== PGRMC2, Membrane-associated progesterone receptor component 2 in Homo sapiens (entries 1 to 293 of 1173) ==

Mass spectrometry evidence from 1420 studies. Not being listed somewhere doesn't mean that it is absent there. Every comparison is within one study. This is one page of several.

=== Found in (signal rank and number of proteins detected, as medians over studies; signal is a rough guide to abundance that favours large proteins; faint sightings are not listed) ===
- aortic smooth muscle cells	no. 120 of 5300 (1 study)
- cultured adipocytes	no. 140 of 6000 (1 study)
- iPSC-derived retinal pigment epithelium	no. 220 of 7600 (1 study)
- exocrine pancreas	no. 210 of 5800 (2 studies, 180 to 240)
- jejunal enterocytes	no. 240 of 6200 (1 study)
- jejunal mucosa	no. 260 of 6400 (1 study)
- bile duct	no. 230 of 4600 (1 study)
- temporal artery	no. 220 of 4200 (1 study)
- hTERT-BJ-5ta fibroblasts	no. 170 of 2300 (1 study)
- occipital artery	no. 240 of 4200 (1 study)
- OV231 cells	no. 340 of 7200 (1 study)
- thoracic aorta	no. 340 of 6800 (1 study)
- VL-17A cells	no. 350 of 6100 (1 study)
- PEO1 cells	no. 360 of 6300 (1 study)
- NCI-H660 cells	no. 440 of 9500 (1 study)
- patient-derived tumoroids	no. 370 of 6600 (1 study)
- medulloblastoma tumor	no. 460 of 8300 (1 study)
- bone marrow mesenchymal stromal cells	no. 350 of 4800 (2 studies, 99 to 600)
- hepatic stellate cells	no. 420 of 6400 (1 study)
- duodenum	no. 190 of 1300 (2 studies, 130 to 250)
- Flp-In T-REx 293 cells	no. 480 of 8300 (1 study)
- skin tumor	no. 440 of 6500 (1 study)
- skeletal muscle myotubes	no. 330 of 3600 (1 study)
- stem cell-derived islets	no. 390 of 4700 (1 study)
- intestinal organoid monolayers (Homo sapiens with microbial community)	no. 460 of 6300 (1 study)
- amnion	no. 260 of 2100 (1 study)
- pancreatic islets	no. 390 of 4700 (3 studies, 230 to 700)
- iPSC-derived dopaminergic neurons	no. 560 of 8800 (1 study)
- hCMEC/D3 cells	no. 450 of 5500 (2 studies, 94 to 810)
- kidney tubules	no. 430 of 5000 (1 study)
- hESC-derived organoids	no. 520 of 7200 (1 study)
- EA.hy926 cells	no. 550 of 7900 (2 studies, 520 to 580)
- cholangiocytes	no. 540 of 7500 (1 study)
- synovial fibroblasts	no. 400 of 4100 (2 studies, 350 to 450)
- telencephalic organoids	no. 480 of 5900 (1 study)
- RERF-LC-KJ cells	no. 370 of 3300 (1 study)
- primary hepatocytes	no. 460 of 4900 (3 studies, 380 to 540)
- LX-2 cells	no. 560 of 7300 (2 studies, 370 to 760)
- sperm	no. 420 of 4000 (7 studies, 250 to 950)
- LGG275 astrocytoma cells	no. 500 of 5300 (1 study)
- hepatocyte-like cells	no. 400 of 3300 (1 study)
- chorionic villus	no. 180 of 680 (1 study)
- cardiac microtissue	no. 400 of 3300 (1 study)
- RCC4 cells	no. 560 of 6300 (1 study)
- subcutaneous adipose tissue	no. 390 of 3100 (4 studies, 260 to 500)
- dermal fibroblasts	no. 520 of 5300 (10 studies, middle half 410 to 590)
- MFM223 and MDA-MB-231 cells	no. 590 of 6900 (1 study)
- proximal tubular epithelial cells	no. 570 of 6400 (1 study)
- CaOV3 cells	no. 510 of 5000 (1 study)
- HCT-15 cells	no. 560 of 5900 (2 studies, 240 to 870)
- ARPE-19 cells	no. 590 of 6600 (2 studies, 370 to 810)
- iPSC-derived midbrain progenitor cells	no. 600 of 6700 (1 study)
- iPSC-derived endothelial cells	no. 610 of 6700 (1 study)
- jejunal enteroids	no. 610 of 6700 (1 study)
- placental villi	no. 420 of 3200 (1 study)
- BT40 cells	no. 510 of 4600 (1 study)
- liver	no. 510 of 4700 (21 studies, middle half 410 to 720)
- OVCAR-3 cells	no. 650 of 7300 (3 studies, 560 to 1300)
- amniotic fluid cells	no. 390 of 2700 (1 study)
- breast tumor	no. 430 of 3200 (9 studies, middle half 370 to 710)
- rectal cancer	no. 490 of 4000 (1 study)
- brown adipocytes	no. 430 of 3100 (1 study)
- skin fibroblasts	no. 470 of 3800 (9 studies, middle half 260 to 510)
- BE(2)-C cells	no. 670 of 7400 (1 study)
- blood outgrowth endothelial cells	no. 710 of 8300 (1 study)
- bone marrow stromal cells	no. 410 of 2800 (2 studies, 360 to 460)
- astrocytes (Homo sapiens with Human immunodeficiency virus 1 with Severe acute respiratory syndrome coronavirus 2)	no. 580 of 5600 (1 study)
- fibroblasts	no. 590 of 5700 (6 studies, 200 to 2400)
- lung adenocarcinoma cells	no. 590 of 5600 (3 studies, 500 to 590)
- astrocytes (Homo sapiens with Severe acute respiratory syndrome coronavirus 2)	no. 590 of 5600 (1 study)
- coronary artery smooth muscle cells	no. 480 of 3600 (2 studies, 340 to 620)
- iPSC-derived astrocytes	no. 660 of 6800 (4 studies, 200 to 1600)
- MOLM-13 cells	no. 620 of 5800 (3 studies, 610 to 2100)
- pluripotent stem cells	no. 610 of 5600 (1 study)
- Merkel cell carcinoma xenograft tumor (Homo sapiens with Mus musculus)	no. 840 of 11000 (1 study)
- double-positive cells	no. 620 of 5800 (1 study)
- placental villi (Homo sapiens with Zika virus)	no. 460 of 3200 (1 study)
- thyroid gland	no. 520 of 4000 (3 studies, 300 to 690)
- SK-HEP-1 cells	no. 490 of 3600 (1 study)
- diffuse intrinsic pontine glioma cells	no. 420 of 2600 (1 study)
- pericytes (Homo sapiens with Severe acute respiratory syndrome coronavirus 2)	no. 670 of 6500 (1 study)
- anterior lens capsule	no. 620 of 5500 (1 study)
- retinal pigment epithelium	no. 720 of 7100 (1 study)
- blood	no. 500 of 3400 (1 study)
- 2-cell embryo	no. 680 of 6100 (1 study)
- glioma stem cells	no. 740 of 7000 (3 studies, 630 to 2600)
- Mast97 cells	no. 830 of 8700 (1 study)
- neural progenitor cells	no. 770 of 7300 (3 studies, 450 to 1100)
- skin organoid epidermis	no. 760 of 7100 (1 study)
- lung microvascular endothelial cells	no. 620 of 4600 (1 study)
- cardiac fibroblasts	no. 520 of 3200 (2 studies, 300 to 740)
- iPSC-derived cardiomyocytes	no. 620 of 4600 (8 studies, middle half 400 to 780)
- oral squamous cell carcinoma	no. 620 of 4600 (1 study)
- HUVEC	no. 720 of 6000 (7 studies, 470 to 1400)
- medulloblastoma	no. 810 of 7700 (2 studies, 440 to 1200)
- epiretinal membrane	no. 320 of 1200 (1 study)
- liver endothelial cells	no. 860 of 8400 (1 study)
- articular chondrocytes	no. 590 of 4000 (2 studies, 460 to 720)
- olfactory neuroepithelial cells	no. 510 of 2900 (1 study)
- U-87 MG cells	no. 810 of 7400 (3 studies, 470 to 990)
- JHOC-5 cells	no. 780 of 6900 (2 studies, 570 to 990)
- endometrial stromal cells	no. 340 of 1300 (1 study)
- testicular peritubular cells	no. 480 of 2600 (2 studies, 370 to 590)
- MAST109 cells	no. 890 of 8700 (1 study)
- A549 cells	no. 760 of 6200 (28 studies, middle half 510 to 1400)
- tonsil	no. 680 of 5000 (1 study)
- A549 cells (Homo sapiens with Influenza A virus)	no. 810 of 7100 (4 studies, 300 to 1500)
- KCNR cells	no. 900 of 8700 (1 study)
- astrocytes	no. 620 of 4000 (3 studies, 620 to 740)
- placenta barrier model	no. 820 of 7000 (1 study)
- pericytes (Homo sapiens with Human immunodeficiency virus 1 with Severe acute respiratory syndrome coronavirus 2)	no. 790 of 6500 (1 study)
- ileal surface epithelium	no. 320 of 1100 (1 study)
- hepatocytes	no. 590 of 3500 (7 studies, 430 to 1000)
- SK-MEL-2 cells	no. 810 of 6600 (1 study)
- CD8+ CAR-T cells	no. 800 of 6400 (1 study)
- kidney tubular epithelial cells	no. 960 of 9200 (1 study)
- germinal vesicle oocytes	no. 780 of 6000 (1 study)
- NCH82 cells	no. 510 of 2600 (1 study)
- gastric cancer cell lines	no. 870 of 7500 (1 study)
- ovary	no. 610 of 3600 (2 studies, 260 to 950)
- gingival fibroblasts (Homo sapiens with Human alphaherpesvirus 1)	no. 730 of 5200 (1 study)
- kidney organoids	no. 630 of 3800 (2 studies, 480 to 790)
- pancreas	no. 620 of 3600 (6 studies, 370 to 1600)
- BJ fibroblasts	no. 520 of 2500 (1 study)
- neurons	no. 790 of 5800 (1 study)
- HepG2 cells	no. 810 of 6000 (20 studies, middle half 660 to 1000)
- OECM-1 cells	no. 850 of 6700 (1 study)
- cardiac endothelial cells	no. 960 of 8400 (1 study)
- endothelial colony forming cells	no. 960 of 8300 (1 study)
- bone marrow plasma cells	no. 740 of 4900 (2 studies, 270 to 1200)
- liver metastasis	no. 890 of 7000 (1 study)
- stratum corneum	no. 640 of 3500 (1 study)
- AGS cells	no. 780 of 5300 (3 studies, 480 to 1400)
- Huh7 cells (Homo sapiens with SARS coronavirus)	no. 860 of 6500 (1 study)
- HMy2.C1R cells	no. 950 of 7700 (1 study)
- dermis	no. 510 of 2300 (3 studies, 93 to 750)
- adipose-derived stem cells	no. 600 of 3100 (1 study)
- SF188 cells	no. 570 of 2800 (1 study)
- Purkinje cells	no. 630 of 3400 (1 study)
- OMM2.3 cells	no. 620 of 3300 (1 study)
- ABC-1 cells	no. 630 of 3300 (1 study)
- NUGC-4 cells	no. 530 of 2300 (1 study)
- granulosa cells	no. 690 of 4000 (4 studies, 360 to 860)
- visceral adipose tissue	no. 520 of 2300 (3 studies, 370 to 800)
- medial ganglionic eminence	no. 300 of 760 (1 study)
- iPSC-derived midbrain dopaminergic neurons	no. 910 of 6800 (2 studies, 880 to 940)
- meningioma	no. 510 of 2100 (1 study)
- placenta	no. 490 of 2000 (2 studies, 480 to 510)
- bladder cancer cell lines	no. 770 of 4900 (1 study)
- gingival epithelial cells	no. 370 of 1100 (1 study)
- blastocyst	no. 850 of 5800 (1 study)
- chorionic villi	no. 380 of 1100 (2 studies, 360 to 390)
- cancer-associated fibroblasts	no. 920 of 6700 (2 studies, 790 to 1100)
- iPSC-derived podocytes	no. 660 of 3400 (1 study)
- kidney endothelial cells	no. 1000 of 8500 (1 study)
- SGBS preadipocytes	no. 580 of 2600 (1 study)
- adrenal gland	no. 900 of 6300 (3 studies, 800 to 970)
- meibomian gland carcinoma cells	no. 700 of 3800 (1 study)
- NCI-H292 cells	no. 510 of 2000 (1 study)
- BEAS-2B cells	no. 820 of 5100 (2 studies, 600 to 1000)
- ERα-CALUX cells	no. 780 of 4700 (1 study)
- glioblastoma cells	no. 810 of 5000 (6 studies, 470 to 2500)
- trophoblast stem cells	no. 830 of 5200 (2 studies, 550 to 1100)
- epidermis	no. 530 of 2100 (4 studies, 89 to 700)
- CD4+ CAR-T cells	no. 830 of 5100 (1 study)
- H441 cells	no. 1000 of 7600 (3 studies, 510 to 1700)
- induced hepatocytes	no. 890 of 5900 (1 study)
- LUHMES cells	no. 800 of 4700 (2 studies, 630 to 980)
- prostate cancer cells	no. 980 of 7100 (3 studies, 260 to 1300)
- myotubes	no. 590 of 2500 (3 studies, 260 to 770)
- AC16 cells	no. 950 of 6500 (2 studies, 790 to 1100)
- lung endothelial cells	no. 1100 of 8500 (1 study)
- OMM2.5 cells	no. 690 of 3400 (1 study)
- small intestine epithelium	no. 350 of 890 (1 study)
- cardiac organoids	no. 860 of 5200 (2 studies, 840 to 880)
- SNU-387 cells	no. 950 of 6300 (2 studies, 510 to 1400)
- H1299 cells	no. 1000 of 7300 (3 studies, 670 to 2000)
- LN-18 cells	no. 570 of 2300 (1 study)
- iPSC-derived myoblasts	no. 910 of 5700 (1 study)
- dorsal subventricular zone	no. 340 of 770 (1 study)
- differentiated neurons	no. 680 of 3200 (1 study)
- infected red blood cells (Plasmodium falciparum with Homo sapiens)	no. 530 of 1900 (1 study)
- A2780 cells	no. 1000 of 7300 (3 studies, 790 to 3900)
- BT-549 cells	no. 1000 of 7000 (3 studies, 800 to 3000)
- valve interstitial cells	no. 1100 of 7600 (1 study)
- lateral ganglionic eminence	no. 340 of 770 (1 study)
- teratoma	no. 720 of 3400 (1 study)
- HFF-1 cells	no. 840 of 4700 (4 studies, 390 to 1100)
- liver sinusoidal endothelial cells	no. 1000 of 6800 (1 study)
- SK-OV-3 cells	no. 770 of 3900 (4 studies, 610 to 1200)
- KGN cells	no. 790 of 4100 (3 studies, 530 to 1100)
- leukemic stem/progenitor cells	no. 1100 of 7800 (1 study)
- iris	no. 650 of 2800 (1 study)
- brain endothelial cells	no. 1200 of 8500 (1 study)
- glioblastoma stem cells	no. 680 of 2900 (2 studies, 640 to 720)
- trophectoderm stem cells	no. 690 of 3000 (1 study)
- Panc-1 cells	no. 1000 of 6600 (5 studies, 490 to 1700)
- OV81.2 cells	no. 1100 of 7200 (1 study)
- bone marrow stromal stem cells	no. 760 of 3700 (1 study)
- differentiated neural progenitor cells	no. 970 of 5900 (1 study)
- LNCaP cells	no. 970 of 6000 (7 studies, 420 to 1300)
- skin	no. 740 of 3400 (9 studies, middle half 640 to 1100)
- SaOS-2 cells	no. 930 of 5400 (2 studies)
- NCI-H1975 cells	no. 1100 of 7900 (1 study)
- MEG-01 cells	no. 1100 of 7300 (2 studies, 890 to 1300)
- Huh7 xenograft tumor (Homo sapiens with Mus musculus)	no. 840 of 4400 (1 study)
- HMEC-1 cells	no. 740 of 3300 (1 study)
- hepatocyte spheroids	no. 720 of 3200 (3 studies, 580 to 1000)
- OVCAR-8 cells	no. 990 of 6000 (3 studies, 870 to 2200)
- myoblasts (Homo sapiens with Zika virus)	no. 740 of 3300 (1 study)
- bone marrow mesenchymal stem cells	no. 810 of 4000 (3 studies, 360 to 2900)
- RD cells	no. 1100 of 7700 (2 studies, 1000 to 1200)
- HL-60 cells	no. 940 of 5400 (5 studies, 700 to 2900)
- iPSC-derived astrocytes (Homo sapiens with JC polyomavirus)	no. 1100 of 7600 (1 study)
- IMR-32 cells	no. 730 of 3200 (1 study)
- T-REx-293 cells	no. 1100 of 7100 (2 studies, 970 to 1200)
- Huh7 cells (Homo sapiens with Dengue virus)	no. 550 of 1800 (1 study)
- umbilical vein endothelial cells	no. 970 of 5600 (4 studies, 490 to 1200)
- pericytes	no. 1000 of 6500 (1 study)
- red blood cells	no. 300 of 550 (1 study)
- dermal lymphatic endothelial cells	no. 890 of 4600 (1 study)
- DKFZ-BT66 cells	no. 990 of 5700 (1 study)
- C3A cells	no. 770 of 3400 (1 study)
- H4 cells	no. 940 of 5100 (1 study)
- right atrial appendage	no. 820 of 3900 (1 study)
- pancreatic ductal adenocarcinoma xenograft (Homo sapiens with Mus musculus)	no. 700 of 2800 (1 study)
- AML cells	no. 1000 of 6000 (3 studies, 380 to 1300)
- Huh7 cells	no. 1100 of 6900 (13 studies, middle half 680 to 1400)
- organotypic epidermis	no. 1100 of 6700 (1 study)
- HK-2 cells	no. 900 of 4600 (2 studies, 670 to 1100)
- Calu-3 cells	no. 1100 of 7400 (2 studies, 860 to 1400)
- PC-3 cells	no. 1000 of 5800 (10 studies, middle half 820 to 1200)
- MKL-1 cells (Homo sapiens with Merkel cell polyomavirus)	no. 840 of 3900 (1 study)
- MV4-11 cells	no. 1100 of 6700 (5 studies, 790 to 2300)
- PSN1 cells	no. 1300 of 8900 (1 study)
- macrophages	no. 820 of 3600 (2 studies, 390 to 1200)
- brain organoids (Homo sapiens with Oropouche virus)	no. 980 of 5200 (1 study)
- SK-N-BE(2) cells	no. 1100 of 6600 (2 studies, 430 to 1800)
- microglia	no. 1200 of 7200 (1 study)
- RMG-1 cells	no. 690 of 2500 (1 study)
- MKN45 cells	no. 670 of 2400 (1 study)
- femoral artery	no. 820 of 3600 (1 study)
- stem cell-derived cardiomyocyte aggregates	no. 860 of 4000 (1 study)
- right ventricle myocardium	no. 700 of 2600 (1 study)
- LPS141 cells	no. 1100 of 6600 (1 study)
- vertebra bone marrow	no. 1000 of 5400 (1 study)
- striatum	no. 400 of 840 (1 study)
- left ventricle	no. 980 of 5000 (5 studies, 750 to 2200)
- HFF-1 cells (Homo sapiens with Human betaherpesvirus 5)	no. 980 of 5100 (1 study)
- aortic endothelial cells	no. 1100 of 6100 (2 studies)
- intestine	no. 680 of 2400 (2 studies, 510 to 840)
- CHLA-266 cells	no. 730 of 2700 (1 study)
- MCF10A cells	no. 1000 of 5600 (9 studies, middle half 970 to 1400)
- liver microtissues	no. 500 of 1300 (1 study)
- HEK293A cells	no. 920 of 4400 (1 study)
- mobilized peripheral blood CD34+ cells	no. 1300 of 8300 (1 study)
- WaGa cells (Homo sapiens with Merkel cell polyomavirus)	no. 900 of 4200 (1 study)
- neuroepithelial stem cells	no. 800 of 3200 (1 study)
- trigeminal ganglion	no. 670 of 2300 (1 study)
- skull bone marrow	no. 930 of 4300 (1 study)
- A549-ACE2 cells (Homo sapiens with Severe acute respiratory syndrome-related coronavirus)	no. 1100 of 5700 (1 study)
- cytotrophoblast progenitor cells	no. 760 of 2900 (1 study)
- pancreatic stellate cells	no. 920 of 4200 (1 study)
- aortic valve	no. 880 of 3800 (1 study)
- interventricular septum	no. 1000 of 5400 (1 study)
- pancreatic duct-like organoids	no. 1000 of 5200 (2 studies, 740 to 1300)
- epidermal keratinocytes	no. 830 of 3400 (2 studies, 500 to 1200)
- prostate cancer organoids	no. 1200 of 7100 (1 study)
- cerebral organoids	no. 1000 of 5400 (9 studies, middle half 860 to 1500)
- NT2 cells	no. 1100 of 6100 (2 studies, 1000 to 1200)
- HEK293T cells	no. 1000 of 5400 (44 studies, middle half 710 to 1500)
- HGEK-16 gingival keratinocytes	no. 790 of 3100 (1 study)
- induced pluripotent stem cells	no. 1200 of 7300 (17 studies, middle half 860 to 1800)
- NIH:OVCAR-3 cells	no. 1000 of 4900 (1 study)
- fibroblasts (Homo sapiens with Human betaherpesvirus 5)	no. 1200 of 6900 (1 study)
- HSMM-C3 cells	no. 930 of 4100 (1 study)
- skeletal muscle fibers	no. 660 of 2000 (7 studies, 290 to 1300)
- platelets	no. 840 of 3300 (6 studies, 650 to 2100)
- Caco-2 cells	no. 980 of 4500 (5 studies, 720 to 2100)
- retina	no. 940 of 4100 (2 studies, 410 to 1500)
- AMO-1 cells	no. 920 of 3900 (2 studies, 610 to 1200)
- 1411H cells	no. 670 of 2100 (1 study)
- DAOY cells	no. 1100 of 5900 (2 studies, 1000 to 1200)
- A549 cells (Homo sapiens with Influenza B virus)	no. 1100 of 5300 (1 study)
- HGEK-16 gingival keratinocytes (Homo sapiens with Aggregatibacter actinomycetemcomitans)	no. 850 of 3300 (1 study)
- DLD-1 cells	no. 1100 of 5600 (6 studies, 700 to 2300)
- pancreatic tumor epithelium	no. 830 of 3200 (1 study)
- colon goblet cells	no. 1200 of 6800 (1 study)
- SK-N-BE(2)-C cells	no. 1000 of 4700 (1 study)
- paraganglioma	no. 870 of 3500 (1 study)
- NCI-H23 cells	no. 1100 of 5400 (2 studies, 670 to 1500)
- BLM cells	no. 1300 of 7700 (1 study)
- SH-SY5Y cells	no. 1300 of 7500 (13 studies, middle half 760 to 2000)